## Pseudomonas aeruginosa PA14_68940 (Uncharacterized protein)

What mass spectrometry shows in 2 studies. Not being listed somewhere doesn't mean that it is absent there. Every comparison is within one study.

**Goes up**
nutrient-replete growth vs 48 h nitrogen starvation [Pseudomonas aeruginosa UCBPP-PA14 cells in MOPS minimal medium]: 3.6× (n=4)
6 h vs 1 h of growth [Pseudomonas aeruginosa PA14 liquid cultures]: 7.2× (n=4)
10 h vs 1 h of growth [Pseudomonas aeruginosa PA14 liquid cultures]: 2.7× (n=4)

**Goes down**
24 h carbon starvation (after nitrogen starvation) vs 48 h nitrogen starvation [Pseudomonas aeruginosa UCBPP-PA14 cells in MOPS minimal medium]: 2.7× (n=4)